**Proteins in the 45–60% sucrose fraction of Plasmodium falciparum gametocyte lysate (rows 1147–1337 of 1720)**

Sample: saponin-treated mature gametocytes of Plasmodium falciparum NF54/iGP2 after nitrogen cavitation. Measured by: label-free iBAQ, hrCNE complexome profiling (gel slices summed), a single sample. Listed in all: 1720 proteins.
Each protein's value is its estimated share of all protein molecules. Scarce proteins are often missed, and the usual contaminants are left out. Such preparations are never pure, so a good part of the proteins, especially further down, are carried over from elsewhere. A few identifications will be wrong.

DNA helicase (PF3D7_1317100): 16 ppm; Divalent metal transporter 1 (FVRT1): 16 ppm; Glutamic acid-rich protein (PF3D7_1422700): 16 ppm; Splicing factor 3B subunit 4, putative (PF3D7_1420000): 16 ppm; Uncharacterized protein (PF3D7_1228900): 16 ppm; Phosphoglycerate mutase (PF3D7_1409600): 16 ppm; Uncharacterized protein (PF3D7_0815500): 16 ppm; Zinc finger protein, putative (PF3D7_1450400): 16 ppm; Apoptosis-related protein (PF3D7_0909300): 16 ppm; Ubiquitin carboxyl-terminal hydrolase UCHL3 (UCHL3): 16 ppm; Coatomer subunit beta (PF3D7_0905900): 16 ppm; Erythrocyte binding antigen-181 (PF3D7_0102500): 16 ppm; Obg-like ATPase 1 (PF3D7_0722400): 16 ppm; Rhoptry associated adhesin (PF3D7_1012200): 16 ppm; Uncharacterized protein (PF3D7_1024500): 16 ppm; Serine repeat antigen 7 (PF3D7_0207400): 16 ppm; ERAD-associated E3 ubiquitin-protein ligase HRD1 (PF3D7_1422500): 16 ppm; ATP synthase subunit gamma (PF3D7_1311300): 16 ppm; Translation initiation factor IF-2, putative (PF3D7_0607000): 15 ppm; Exoribonuclease, putative (PF3D7_1337300): 15 ppm; Protein transport protein SEC31 (PF3D7_0214100): 15 ppm; P-type ATPase, putative (PF3D7_0319000): 15 ppm; Cytosolic Fe-S cluster assembly factor NBP35, putative (PF3D7_0910800): 15 ppm; CX3CL1-binding protein 1 (CBP1): 15 ppm; Phosphoglucomutase-2 (PF3D7_0413500): 15 ppm.
Falcipain-2a (FP2A): 15 ppm; ATP synthase subunit O, mitochondrial, putative (PF3D7_1310000): 15 ppm; Serpentine receptor, putative (PF3D7_0422800): 15 ppm; Uncharacterized protein (PF3D7_0107100): 15 ppm; Eukaryotic initiation factor 4A-III, putative (PF3D7_0422700): 15 ppm; Merozoite surface protein P12 (PF12): 15 ppm; Uncharacterized protein (PF3D7_0315400): 15 ppm; Rhoptry protein, putative (PF3D7_0721400): 15 ppm; Peptidyl-prolyl cis-trans isomerase (PF3D7_0322000): 14 ppm; Protein transport protein YIF1, putative (PF3D7_0820500): 14 ppm; DNA-directed RNA polymerase II subunit RPB7, putative (PF3D7_1027400): 14 ppm; Uncharacterized protein (PF3D7_1438600): 14 ppm; Geranylgeranyl transferase type-2 subunit beta (PF3D7_0602500): 14 ppm; Transmembrane emp24 domain-containing protein, putative (PF3D7_1314500): 14 ppm; 4-nitrophenylphosphatase (PF3D7_0715000): 14 ppm; Oocyst capsule protein (PF3D7_0419400): 14 ppm; Uncharacterized protein (PF3D7_1121100): 14 ppm; Glutathione synthetase (PF3D7_0512200): 14 ppm; Serine/threonine-protein phosphatase (PF3D7_0802800): 14 ppm; Coatomer alpha subunit, putative (PF3D7_0606700): 14 ppm; 26S proteasome non-ATPase regulatory subunit 9, putative (PF3D7_0317800): 14 ppm; Rhoptry neck protein 2 (PF3D7_1452000): 14 ppm; Prodrug activation and resistance esterase (PF3D7_0709700): 13 ppm; Mitochondrial chaperone BCS1, putative (PF3D7_0603200): 13 ppm; Prefoldin subunit 4 (PF3D7_0904500): 13 ppm.
Transcription elongation factor s-II, putative (PF3D7_0714500): 13 ppm; Tetratricopeptide repeat protein, putative (PF3D7_1342300): 13 ppm; Derlin (PF3D7_0314300): 13 ppm; Acyl carrier protein (PF3D7_0208500): 13 ppm; MATH and LRR domain-containing protein PFE0570w (PFE0570w): 13 ppm; Pre-mRNA-splicing helicase BRR2, putative (PF3D7_0422500): 13 ppm; Knob associated heat shock protein 40 (PF3D7_0201800): 13 ppm; Knob-associated histidine-rich protein (PF3D7_0202000): 13 ppm; BEM46-like protein, putative (PF3D7_0818600): 13 ppm; CHCH domain-containing protein (PF3D7_1234900): 13 ppm; 26S proteasome regulatory subunit RPN10, putative (PF3D7_0807800): 13 ppm; Protein MPODD, putative (PF3D7_0808450): 13 ppm; Parasitophorous vacuolar protein 2 (PF3D7_1226900): 13 ppm; NTF2 domain-containing protein (PF3D7_1423700): 13 ppm; Heterochromatin protein 1 (PF3D7_1220900): 13 ppm; NifU-like scaffold protein (NifU): 13 ppm; DNA-directed RNA polymerase subunit (PF3D7_0318200): 13 ppm; DNA helicase (PF3D7_0705400): 13 ppm; Uncharacterized protein (PF3D7_0910300): 13 ppm; Alternative splicing factor ASF-1, putative (PF3D7_1119800): 13 ppm; Uncharacterized protein (PF3D7_0410900): 13 ppm; Activator of Hsp90 ATPase, putative (PF3D7_0308500): 13 ppm; Multidrug resistance-associated protein 2 (PF3D7_1229100): 13 ppm; Nitric oxide synthase, putative (PF3D7_0923200): 12 ppm; Histone deacetylase (PF3D7_0925700): 12 ppm.
Uncharacterized protein (PF3D7_0520800): 12 ppm; Ubiquitin-activating enzyme (PF3D7_1365400): 12 ppm; Myosin essential light chain ELC (PF3D7_1017500): 12 ppm; Protein SCO1, putative (PF3D7_0708900): 12 ppm; Uncharacterized protein (PF3D7_1220600): 12 ppm; LITAF-like zinc finger protein, putative (PF3D7_0412000): 12 ppm; Coatomer subunit epsilon, putative (PF3D7_0808400): 12 ppm; Histone chaperone ASF1, putative (PF3D7_1224500): 12 ppm; Uncharacterized protein (PF3D7_0405800): 12 ppm; Sel1 repeat-containing protein, putative (PF3D7_0204100): 12 ppm; ATP synthase-associated protein, putative (PF3D7_0107400): 12 ppm; Bis(5-adenosyl)-triphosphatase (PF3D7_1436900): 12 ppm; Ribonucleoside-diphosphate reductase small chain, putative (PF3D7_1015800): 12 ppm; SCD domain-containing protein (PF3D7_1456500): 12 ppm; Phosphatidylserine decarboxylase proenzyme (PF3D7_0927900): 12 ppm; MCL1 domain-containing protein, putative (PF3D7_1305000): 11 ppm; Translocon component PTEX88 (PF3D7_1105600): 11 ppm; MSP7-like protein (PF3D7_1335000): 11 ppm; Uncharacterized protein (PF3D7_1324600): 11 ppm; RING zinc finger protein, putative (PF3D7_1028200): 11 ppm; Uncharacterized protein PF3D7_1120000 (PF11_0207): 11 ppm; Glycosylphosphatidylinositol anchor attachment 1 protein, putative (PF3D7_1369000): 11 ppm; GPI transamidase component GPI16, putative (PF3D7_1122100): 11 ppm; Malaria antigen (PF3D7_1325400): 11 ppm; PRESAN domain-containing protein (PF3D7_1477700): 11 ppm.
DUF4205 domain-containing protein (PF3D7_0630600): 11 ppm; Uncharacterized protein (PF3D7_1356100): 11 ppm; ABC transporter E family member 1, putative (PF3D7_1368200): 11 ppm; Merozoite surface protein P41 (PF41): 11 ppm; Zinc finger (CCCH type) protein, putative (PF3D7_1315400): 11 ppm; Rhoptry neck protein 4 (PF3D7_1116000): 11 ppm; Lysine decarboxylase-like protein, putative (PF3D7_0413700): 11 ppm; GTP cyclohydrolase 1 (PF3D7_1224000): 11 ppm; Rhoptry protein (PF3D7_1466900): 11 ppm; Aminoacyl-tRNA hydrolase (PF3D7_0407200): 11 ppm; Tetratricopeptide repeat protein, putative (PF3D7_0631000): 11 ppm; Merozoite surface protein 10 (PF3D7_0620400): 11 ppm; Ubiquitin fusion degradation protein 1, putative (PF3D7_1418000): 11 ppm; Syntaxin-6, putative (PF3D7_1452500): 11 ppm; tRNA (guanine-N(7)-)-methyltransferase (PF3D7_1127300): 11 ppm; Adenosylhomocysteinase (PFE1050w): 11 ppm; Uncharacterized protein (PF3D7_0813400): 11 ppm; RWD domain-containing protein, putative (PF3D7_0823100): 11 ppm; Uncharacterized protein (PF3D7_0105400.1): 10 ppm; Perforin-like protein 1 (PF3D7_0408700): 10 ppm; Dipeptidyl peptidase 1 (PF3D7_1247800): 10 ppm; Deoxyribodipyrimidine photo-lyase, putative (PF3D7_0513600): 10 ppm; BSD-domain protein, putative (PF3D7_0423200): 10 ppm; Myosin-specific chaperone UNC, putative (PF3D7_1420200): 10 ppm; Methyltransferase, putative (PF3D7_1455200.1): 10 ppm.
Nuclear cap-binding protein subunit 2 (PF3D7_0415500): 10 ppm; Splicing factor 3B subunit 3, putative (PF3D7_1234800): 10 ppm; Ubiquitin carboxyl-terminal hydrolase (PF3D7_0413900): 10 ppm; Plasmodium RESA N-terminal domain-containing protein (PF3D7_0831300): 10 ppm; Patatin-like phospholipase, putative (PF3D7_0209100): 10 ppm; PRESAN domain-containing protein (PF3D7_0831000): 9.9 ppm; Uncharacterized protein (PF3D7_1315300): 9.9 ppm; Mitochondrial carrier protein, putative (PF3D7_0811100): 9.9 ppm; Major facilitator superfamily domain-containing protein, putative (PF3D7_1428200): 9.8 ppm; Tim10/DDP family zinc finger protein, putative (PF3D7_0502900): 9.8 ppm; Alpha/beta hydrolase, putative (PF3D7_1410100): 9.8 ppm; Succinate dehydrogenase [ubiquinone] iron-sulfur subunit, mitochondrial (PF3D7_1212800): 9.8 ppm; Homocysteine S-methyltransferase, putative (PF3D7_1233700): 9.7 ppm; Uncharacterized protein (PF3D7_1314400): 9.6 ppm; Hydroxyethylthiazole kinase (PF3D7_1239600): 9.6 ppm; Uncharacterized protein (PF3D7_1108800): 9.6 ppm; Intimal thickness related receptor IRP domain-containing protein (PF3D7_1472300): 9.6 ppm; GYF domain-containing protein (PF3D7_0604500): 9.5 ppm; AP complex subunit beta (PF3D7_0528100): 9.5 ppm; Ribosome biogenesis protein YTM1, putative (PF3D7_0630500): 9.5 ppm; Uncharacterized protein (PF3D7_0725400): 9.4 ppm; Uncharacterized protein (PF3D7_1207400): 9.4 ppm; Derlin (PF3D7_1452300): 9.4 ppm; Sodium/hydrogen exchanger (PF3D7_1303500): 9.4 ppm; GRIP and coiled-coil domain-containing protein (PF3D7_0305200): 9.4 ppm.
Thioredoxin-like protein (PF3D7_0905000): 9.4 ppm; Erythrocyte membrane-associated antigen (PF3D7_0703500): 9.3 ppm; Pre-mRNA-processing factor 19 (PF3D7_0308600): 9.2 ppm; EMP1 trafficking protein-7 (PTP7): 9.2 ppm; Stearoyl-CoA desaturase (PF3D7_0511200): 9.1 ppm; cGMP-dependent protein kinase (PKG): 9.1 ppm; Dolichyl-diphosphooligosaccharide--protein glycosyltransferase subunit 1 (PF3D7_0311600): 9.1 ppm; Kelch domain-containing protein, putative (PF3D7_1468100): 9.1 ppm; Importin subunit beta, putative (PF3D7_0815200): 9 ppm; Methyltransferase, putative (PF3D7_1142700): 9 ppm; Asparagine-rich protein (PF3D7_1470700): 8.9 ppm; Uncharacterized protein (PF3D7_0814600): 8.9 ppm; Proteasome activator complex subunit 4, putative (PF3D7_0812100): 8.8 ppm; Pre-mRNA-splicing regulator, putative (PF3D7_1230800): 8.8 ppm; Glutamate synthase (NADH) (PF3D7_1435300): 8.8 ppm; Replication factor C subunit 2, putative (PF3D7_0218000): 8.7 ppm; PRESAN domain-containing protein (PF3D7_0532300): 8.7 ppm; Pyrroline-5-carboxylate reductase, putative (PF3D7_1357900): 8.6 ppm; Uncharacterized protein (PF3D7_1116900): 8.6 ppm; Ankyrin-repeat protein, putative (PF3D7_1245900): 8.5 ppm; AAA family ATPase, putative (PF3D7_0803500): 8.4 ppm; Uncharacterized protein (PF3D7_0821400): 8.4 ppm; 4-hydroxy-3-methylbut-2-enyl diphosphate reductase, apicoplast (LytB): 8.4 ppm; Uncharacterized protein (PF3D7_0108300): 8.4 ppm; Serine repeat antigen 9 (PF3D7_0902800): 8.3 ppm.
Chloroquine resistance marker protein (PF3D7_1470800): 8.3 ppm; ATP synthase-associated protein, putative (PF3D7_1024300): 8.3 ppm; Vesicle transport v-SNARE protein, putative (PF3D7_0314100.1): 8.3 ppm; ATP-dependent RNA helicase DBP5 (PF3D7_1459000): 8.3 ppm; Serine repeat antigen 3 (PF3D7_0207800): 8.2 ppm; Nicotinamidase, putative (PF3D7_0320500): 8.2 ppm; Anamorsin homolog (MAL8P1.31): 8.2 ppm; Uncharacterized protein (PF3D7_1476500): 8.2 ppm; CCR4-NOT transcription complex subunit 1, putative (PF3D7_1103800): 8.2 ppm; Shewanella-like protein phosphatase 1, putative (PF3D7_1469200): 8.1 ppm; Protein transport protein SEC7, putative (PF3D7_1442900): 8.1 ppm; Deoxyuridine 5-triphosphate nucleotidohydrolase (PF3D7_1127100): 8.1 ppm; DUF383 domain-containing protein (PF3D7_1425900): 8.1 ppm; Falcipain-1 (FP1): 8.1 ppm; Uncharacterized protein (PF3D7_1149100.2): 8.1 ppm; Centrin-3 (PF3D7_1027700.1): 8 ppm.